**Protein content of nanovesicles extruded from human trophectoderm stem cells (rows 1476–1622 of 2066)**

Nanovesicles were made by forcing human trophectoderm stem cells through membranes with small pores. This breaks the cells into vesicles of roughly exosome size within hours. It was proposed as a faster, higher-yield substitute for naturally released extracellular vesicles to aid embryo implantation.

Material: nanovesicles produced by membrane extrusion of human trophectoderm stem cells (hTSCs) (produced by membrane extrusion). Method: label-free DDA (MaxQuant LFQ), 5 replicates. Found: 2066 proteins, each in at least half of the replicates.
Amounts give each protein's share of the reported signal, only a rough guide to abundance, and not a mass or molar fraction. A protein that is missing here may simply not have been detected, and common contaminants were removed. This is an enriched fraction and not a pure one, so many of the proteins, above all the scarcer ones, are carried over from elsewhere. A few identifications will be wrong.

Vesicle-associated membrane protein 7 (VAMP7) [P51809]: 48 ppm, known location: cytoplasmic vesicle and secretory vesicle membrane; Dual specificity mitogen-activated protein kinase kinase 1 (MAP2K1) [Q02750]: 48 ppm, found in 3 of 5, known location: cytoplasm and cytoskeleton; Serine protease 23 (PRSS23) [O95084]: 47 ppm, found in 4 of 5, known location: secreted; Surfeit locus protein 1 (SURF1) [Q15526]: 47 ppm, known location: mitochondrion; CD276 antigen (CD276) [Q5ZPR3]: 47 ppm, found in 4 of 5, known location: membrane; Mitochondrial disaggregase (CLPB) [Q9H078]: 47 ppm, known location: mitochondrion; Ubiquinol-cytochrome c reductase complex assembly factor 2 (UQCC2) [Q9BRT2]: 47 ppm, known location: mitochondrion; Ataxin-10 (ATXN10) [Q9UBB4]: 47 ppm, found in 4 of 5, known location: cytoplasm and perinuclear region; Serine palmitoyltransferase 2 (SPTLC2) [O15270]: 47 ppm, known location: endoplasmic reticulum; H/ACA ribonucleoprotein complex subunit DKC1 (DKC1) [O60832]: 47 ppm, known location: nucleus and nucleolus; Exportin-T (XPOT) [O43592]: 47 ppm, found in 4 of 5, known location: nucleus and cytoplasm; Protein furry homolog-like (FRYL) [O94915]: 47 ppm; Ubiquitin-associated domain-containing protein 2 (UBAC2) [Q8NBM4]: 47 ppm, found in 4 of 5, known location: endoplasmic reticulum; DnaJ homolog subfamily C member 10 (DNAJC10) [Q8IXB1]: 47 ppm, known location: endoplasmic reticulum; Alpha-ketoglutarate dehydrogenase component 4 (KGD4) [P82909]: 47 ppm, known location: mitochondrion; Liprin-beta-1 (PPFIBP1) [Q86W92]: 47 ppm, known location: cytoplasm and cell cortex; PDZ domain-containing protein GIPC1 (GIPC1) [O14908]: 47 ppm, found in 4 of 5, known location: cytoplasm and membrane; Peroxisomal acyl-coenzyme A oxidase 3 (ACOX3) [O15254]: 47 ppm, known location: peroxisome; CD9 antigen (CD9) [P21926]: 47 ppm, found in 3 of 5, known location: cell membrane and membrane; Basal cell adhesion molecule (BCAM) [P50895]: 47 ppm, known location: cell membrane; Syntaxin-4 (STX4) [Q12846]: 47 ppm, found in 4 of 5, known location: cell membrane and cell projection.
Small nuclear ribonucleoprotein-associated protein N (SNRPN/SNRPB) [P63162]: 46 ppm, found in 4 of 5, known location: nucleus; Oxygen-dependent coproporphyrinogen-III oxidase, mitochondrial (CPOX) [P36551]: 46 ppm, known location: mitochondrion; Transmembrane protein 256 (TMEM256) [Q8N2U0]: 46 ppm, found in 3 of 5, known location: membrane; Far upstream element-binding protein 2 (KHSRP) [Q92945]: 46 ppm, known location: nucleus and cytoplasm; Coatomer subunit gamma-2 (COPG2) [Q9UBF2]: 46 ppm, known location: cytoplasm and cytosol; Small ribosomal subunit protein uS15m (MRPS15) [P82914]: 46 ppm, known location: mitochondrion; 6-phosphogluconolactonase (PGLS) [O95336]: 46 ppm, found in 4 of 5, known location: cytoplasm; Growth arrest-specific protein 6 (GAS6) [Q14393]: 46 ppm, known location: secreted; Cell surface hyaluronidase CEMIP2 (CEMIP2) [Q9UHN6]: 46 ppm, known location: cell membrane; Ufm1-specific protease 2 (UFSP2) [Q9NUQ7]: 46 ppm, known location: endoplasmic reticulum and cytoplasm; Solute carrier family 2, facilitated glucose transporter member 3 (SLC2A3) [P11169]: 46 ppm, found in 3 of 5, known location: cell membrane and perikaryon; WASH complex subunit 5 (WASHC5) [Q12768]: 46 ppm, found in 3 of 5, known location: cytoplasm and cytosol; Acyl-CoA (8-3)-desaturase (FADS1) [O60427]: 46 ppm, found in 4 of 5, known location: endoplasmic reticulum and mitochondrion; Protein MEMO1 (MEMO1) [Q9Y316]: 46 ppm, found in 3 of 5; Lysosomal acid glucosylceramidase (GBA1) [P04062]: 46 ppm, known location: lysosome; 5'-AMP-activated protein kinase catalytic subunit alpha-1 (PRKAA1) [Q13131]: 45 ppm, found in 4 of 5, known location: cytoplasm and nucleus; Hexokinase-2 (HK2) [P52789]: 45 ppm, known location: mitochondrion and cytoplasm; Proteasome subunit alpha type-5 (PSMA5) [P28066]: 45 ppm, found in 4 of 5, known location: cytoplasm and nucleus; DnaJ homolog subfamily A member 2 (DNAJA2) [O60884]: 45 ppm, known location: membrane; Deoxyribose-phosphate aldolase (DERA) [Q9Y315]: 45 ppm, found in 4 of 5, known location: cytoplasm and cytoplasmic granule; 2',5'-phosphodiesterase 12 (PDE12) [Q6L8Q7]: 45 ppm, known location: mitochondrion.
Transmembrane protein 245 (TMEM245) [Q9H330]: 45 ppm, known location: membrane; Antiviral innate immune response receptor RIG-I (RIGI) [O95786]: 45 ppm, found in 4 of 5, known location: cytoplasm and cell projection; Electron transfer flavoprotein-ubiquinone oxidoreductase, mitochondrial (ETFDH) [Q16134]: 45 ppm, known location: mitochondrion; Large ribosomal subunit protein bL28m (MRPL28) [Q13084]: 45 ppm, known location: mitochondrion; ATP synthase F(0) complex subunit f, mitochondrial (ATP5MF) [P56134]: 44 ppm, found in 3 of 5, known location: mitochondrion; Obg-like ATPase 1 (OLA1) [Q9NTK5]: 44 ppm, found in 3 of 5, known location: cytoplasm and nucleus; Inner nuclear membrane protein Man1 (LEMD3) [Q9Y2U8]: 44 ppm, found in 4 of 5, known location: nucleus; Discoidin, CUB and LCCL domain-containing protein 2 (DCBLD2) [Q96PD2]: 44 ppm, found in 4 of 5, known location: membrane; Proteasome subunit beta type-5 (PSMB5) [P28074]: 44 ppm, found in 3 of 5, known location: cytoplasm and nucleus; Tripartite motif-containing protein 3 (TRIM3) [O75382]: 44 ppm, found in 4 of 5, known location: cytoplasm and early endosome; Small ribosomal subunit protein uS17m (MRPS17) [Q9Y2R5]: 44 ppm, found in 4 of 5, known location: mitochondrion; Ras-related protein Rab-21 (RAB21) [Q9UL25]: 44 ppm, found in 3 of 5, known location: endoplasmic reticulum and Golgi; Small ribosomal subunit protein uS9m (MRPS9) [P82933]: 44 ppm, known location: mitochondrion; Broad substrate specificity ATP-binding cassette transporter ABCG2 (ABCG2) [Q9UNQ0]: 44 ppm, known location: cell membrane and apical cell membrane; Heterogeneous nuclear ribonucleoprotein H2 (HNRNPH2) [P55795]: 43 ppm, known location: nucleus and nucleoplasm; D-3-phosphoglycerate dehydrogenase (PHGDH) [O43175]: 43 ppm; RNA polymerase II-associated factor 1 homolog (PAF1) [Q8N7H5]: 43 ppm, known location: nucleus; Glycosyltransferase 8 domain-containing protein 1 (GLT8D1) [Q68CQ7]: 43 ppm, known location: membrane; E3 ubiquitin-protein ligase TRIM4 (TRIM4) [Q9C037]: 43 ppm, known location: cytoplasm; WD repeat-containing protein 11 (WDR11) [Q9BZH6]: 43 ppm, known location: cytoplasm and cytoskeleton; Small ribosomal subunit protein uS11m (MRPS11) [P82912]: 43 ppm, found in 4 of 5, known location: mitochondrion.
Exosome RNA helicase MTR4 (MTREX) [P42285]: 42 ppm, known location: nucleus and nucleoplasm; Protein transport protein Sec16A (SEC16A) [O15027]: 42 ppm, found in 4 of 5, known location: endoplasmic reticulum and Golgi; Evolutionarily conserved signaling intermediate in Toll pathway, mitochondrial (ECSIT) [Q9BQ95]: 42 ppm, known location: cytoplasm and nucleus; YTH domain-containing family protein 3 (YTHDF3) [Q7Z739]: 42 ppm, known location: cytoplasm and cytosol; Protein SON (SON) [P18583]: 42 ppm, found in 4 of 5, known location: nucleus; Phosphoglucomutase-1 (PGM1) [P36871]: 42 ppm, found in 3 of 5, known location: cytoplasm; Chromodomain-helicase-DNA-binding protein 4 (CHD4) [Q14839]: 42 ppm, known location: nucleus and cytoplasm; [F-actin]-monooxygenase MICAL2 (MICAL2) [O94851]: 42 ppm, known location: nucleus and cytoplasm; RNA-binding protein 34 (RBM34) [P42696]: 42 ppm, found in 4 of 5, known location: nucleus and nucleolus; Heat shock-related 70 kDa protein 2 (HSPA2) [P54652]: 42 ppm, found in 4 of 5, known location: cytoplasm and cytoskeleton; Armadillo repeat-containing protein 10 (ARMC10) [Q8N2F6]: 42 ppm, found in 4 of 5, known location: endoplasmic reticulum and mitochondrion; Ribosomal biogenesis protein LAS1L (LAS1L) [Q9Y4W2]: 41 ppm, known location: nucleus and nucleolus; Rho guanine nucleotide exchange factor 7 (ARHGEF7) [Q14155]: 41 ppm, found in 4 of 5, known location: cell junction and focal adhesion; Acyl-coenzyme A thioesterase MBLAC2 (MBLAC2) [Q68D91]: 41 ppm, known location: endoplasmic reticulum and cell membrane; MICOS complex subunit MIC13 (MICOS13) [Q5XKP0]: 41 ppm, found in 4 of 5, known location: mitochondrion; Disco-interacting protein 2 homolog B (DIP2B) [Q9P265]: 41 ppm, found in 4 of 5, known location: cell projection and dendrite; Endoplasmic reticulum protein SC65 (P3H4) [Q92791]: 41 ppm, known location: endoplasmic reticulum; Alanine--tRNA ligase, mitochondrial (AARS2) [Q5JTZ9]: 41 ppm, known location: mitochondrion; Glutathione hydrolase 7 (GGT7) [Q9UJ14]: 41 ppm, known location: membrane; 60 kDa poly(U)-binding-splicing factor (PUF60) [E9PQ56]: 41 ppm; Vacuolar protein sorting-associated protein 11 homolog (VPS11) [Q9H270]: 41 ppm, known location: endosome and late endosome membrane.
GTPase NRas (NRAS) [P01111]: 41 ppm, known location: cell membrane and Golgi; Aminopeptidase B (RNPEP) [Q9H4A4]: 41 ppm, found in 4 of 5, known location: secreted; Transmembrane protein 87A (TMEM87A) [Q8NBN3]: 41 ppm, found in 3 of 5, known location: cell membrane and Golgi; Tropomyosin alpha-4 chain (TPM4) [P67936]: 41 ppm, found in 3 of 5, known location: cytoplasm and cytoskeleton; Cytochrome b-c1 complex subunit 6, mitochondrial (UQCRH/UQCRHL) [P07919]: 40 ppm, found in 3 of 5, known location: mitochondrion; DnaJ homolog subfamily C member 9 (DNAJC9) [Q8WXX5]: 40 ppm, found in 4 of 5, known location: nucleus and cytoplasm; Prolyl 3-hydroxylase 1 (P3H1) [Q32P28]: 40 ppm, found in 3 of 5, known location: endoplasmic reticulum and secreted; Long-chain fatty acid transport protein 4 (SLC27A4) [Q6P1M0]: 40 ppm, found in 4 of 5, known location: endoplasmic reticulum; Golgi SNAP receptor complex member 1 (GOSR1) [O95249]: 40 ppm, found in 4 of 5, known location: Golgi; Adenosylhomocysteinase (AHCY) [P23526]: 40 ppm, found in 4 of 5, known location: cytoplasm and melanosome; Zinc phosphodiesterase ELAC protein 2 (ELAC2) [Q9BQ52]: 40 ppm, known location: mitochondrion and nucleus; Nucleolar protein 6 (NOL6) [Q9H6R4]: 40 ppm, found in 4 of 5, known location: nucleus and nucleolus; ATP-dependent RNA helicase DDX42 (DDX42) [Q86XP3]: 40 ppm, found in 3 of 5, known location: cytoplasm and nucleus; 1-acyl-sn-glycerol-3-phosphate acyltransferase alpha (AGPAT1) [Q99943]: 40 ppm, found in 4 of 5, known location: endoplasmic reticulum; NFU1 iron-sulfur cluster scaffold homolog, mitochondrial (NFU1) [Q9UMS0]: 39 ppm, found in 3 of 5, known location: mitochondrion and cytoplasm; Exocyst complex component 3 (EXOC3) [O60645]: 39 ppm, found in 4 of 5, known location: cytoplasm and perinuclear region; Oligoribonuclease, mitochondrial (REXO2) [Q9Y3B8]: 39 ppm, found in 4 of 5, known location: mitochondrion and cytoplasm; Signal transducing adapter molecule 2 (STAM2) [O75886]: 39 ppm, found in 4 of 5, known location: cytoplasm and early endosome membrane; Cytochrome c oxidase assembly protein COX20, mitochondrial (COX20) [Q5RI15]: 39 ppm, found in 3 of 5, known location: mitochondrion; ATP-dependent RNA helicase DDX54 (DDX54) [Q8TDD1]: 39 ppm, found in 4 of 5, known location: nucleus and nucleolus; Far upstream element-binding protein 1 (FUBP1) [Q96AE4]: 39 ppm, found in 3 of 5, known location: nucleus.
Four and a half LIM domains protein 2 (FHL2) [Q14192]: 39 ppm, found in 4 of 5, known location: cytoplasm and nucleus; Pre-mRNA-splicing factor SPF27 (BCAS2) [O75934]: 39 ppm, found in 3 of 5, known location: nucleus and nucleolus; Receptor expression-enhancing protein 3 (REEP3) [Q6NUK4]: 39 ppm, known location: endoplasmic reticulum; ARF GTPase-activating protein GIT2 (GIT2) [Q14161]: 39 ppm; Neuropilin-2 (NRP2) [O60462]: 39 ppm, known location: membrane and secreted; Splicing factor 3A subunit 3 (SF3A3) [Q12874]: 39 ppm, found in 4 of 5, known location: nucleus; ER membrane protein complex subunit 8 (EMC8) [O43402]: 39 ppm, found in 3 of 5, known location: endoplasmic reticulum; Small ribosomal subunit protein uS5m (MRPS5) [P82675]: 39 ppm, found in 4 of 5, known location: mitochondrion; Glypican-1 (GPC1) [P35052]: 39 ppm, found in 4 of 5, known location: cell membrane and endosome; Exocyst complex component 1 (EXOC1) [Q9NV70]: 39 ppm, found in 3 of 5, known location: midbody and midbody ring; Vitamin K-dependent gamma-carboxylase (GGCX) [P38435]: 39 ppm, known location: endoplasmic reticulum; Pannexin-1 (PANX1) [Q96RD7]: 38 ppm, known location: cell membrane and endoplasmic reticulum; Propionyl-CoA carboxylase alpha chain, mitochondrial (PCCA) [P05165]: 38 ppm, found in 4 of 5, known location: mitochondrion; GPI-anchor transamidase component PIGT (PIGT) [Q969N2]: 38 ppm, found in 3 of 5, known location: endoplasmic reticulum; Solute carrier family 38 member 10 (SLC38A10) [Q9HBR0]: 38 ppm, known location: membrane; Fructose-bisphosphate aldolase C (ALDOC) [P09972]: 38 ppm; RNA-binding protein FXR2 (FXR2) [P51116]: 38 ppm, found in 4 of 5, known location: cytoplasm and cytoplasmic ribonucleoprotein granule; Phosphatidylglycerophosphatase and protein-tyrosine phosphatase 1 (PTPMT1) [Q8WUK0]: 38 ppm, known location: mitochondrion; Tumor necrosis factor receptor superfamily member 10B (TNFRSF10B) [O14763]: 38 ppm, found in 4 of 5, known location: membrane; Brefeldin A-inhibited guanine nucleotide-exchange protein 2 (ARFGEF2) [Q9Y6D5]: 38 ppm, found in 4 of 5, known location: cytoplasm and membrane; Aflatoxin B1 aldehyde reductase member 2 (AKR7A2) [O43488]: 38 ppm, known location: mitochondrion and Golgi.
Protein GOLM2 (GOLM2) [Q6P4E1]: 38 ppm, found in 4 of 5, known location: membrane; DNA topoisomerase 2-beta (TOP2B) [Q02880]: 37 ppm, found in 4 of 5, known location: nucleus and nucleolus; N-acetylglucosamine-6-sulfatase (GNS) [P15586]: 37 ppm, known location: lysosome; Rho GDP-dissociation inhibitor 1 (ARHGDIA) [P52565]: 37 ppm, known location: cytoplasm; Polyamine-transporting ATPase 13A3 (ATP13A3) [Q9H7F0]: 37 ppm, known location: recycling endosome membrane and early endosome membrane; GDP-fucose protein O-fucosyltransferase 2 (POFUT2) [Q9Y2G5]: 37 ppm, found in 3 of 5, known location: endoplasmic reticulum and Golgi; Dihydropteridine reductase (QDPR) [P09417]: 37 ppm, found in 4 of 5; Probable ATP-dependent RNA helicase DDX47 (DDX47) [Q9H0S4]: 37 ppm, known location: nucleus and nucleolus; Peptidyl-prolyl cis-trans isomerase FKBP9 (FKBP9) [O95302]: 37 ppm, found in 3 of 5, known location: endoplasmic reticulum; Leucine zipper protein 1 (LUZP1) [Q86V48]: 37 ppm, found in 3 of 5, known location: cytoplasm and cytoskeleton; [F-actin]-monooxygenase MICAL1 (MICAL1) [Q8TDZ2]: 37 ppm, known location: cytoplasm and cytoskeleton; Ribosomal protein uL30-like (RPL7L1) [Q6DKI1]: 37 ppm; Integral membrane protein 2C (ITM2C) [Q9NQX7]: 36 ppm, known location: lysosome and cell membrane; Branched-chain-amino-acid aminotransferase, mitochondrial (BCAT2) [O15382]: 36 ppm, found in 4 of 5, known location: mitochondrion; Spliceosome associated factor 3, U4/U6 recycling protein (SART3) [Q15020]: 36 ppm, found in 4 of 5, known location: nucleus and nucleoplasm; Ribosome biogenesis protein BMS1 homolog (BMS1) [Q14692]: 36 ppm, known location: nucleus and nucleolus; 26S proteasome non-ATPase regulatory subunit 7 (PSMD7) [P51665]: 36 ppm; Twinfilin-2 (TWF2) [Q6IBS0]: 36 ppm, found in 3 of 5, known location: cytoplasm and cytoskeleton; Gamma-tubulin complex component 3 (TUBGCP3) [Q96CW5]: 36 ppm, known location: cytoplasm and cytoskeleton; Integrin alpha-11 (ITGA11) [Q9UKX5]: 36 ppm, found in 4 of 5, known location: membrane; Mitochondrial potassium channel (CCDC51) [Q96ER9]: 36 ppm, found in 3 of 5, known location: mitochondrion.